Title: Saccharomyces cerevisiae YPR084W Uncharacterized protein YPR084W

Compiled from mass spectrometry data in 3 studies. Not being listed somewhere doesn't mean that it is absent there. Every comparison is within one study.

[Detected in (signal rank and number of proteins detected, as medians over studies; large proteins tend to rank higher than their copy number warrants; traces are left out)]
- cultured cells: #2700 of 4200 (2 studies, 2500 to 3000)

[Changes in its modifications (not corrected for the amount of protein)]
- S124 phosphorylation (Q06821): Saccharomyces cerevisiae wild-type cells grown in synthetic dextrose complete medium | nitrogen starvation vs exponential growth, wild type | 1.6-fold higher (n=6)
- S137 phosphorylation (Q06821): Saccharomyces cerevisiae wild-type cells grown in synthetic dextrose complete medium | nitrogen starvation vs exponential growth, wild type | 3.2-fold higher (n=6)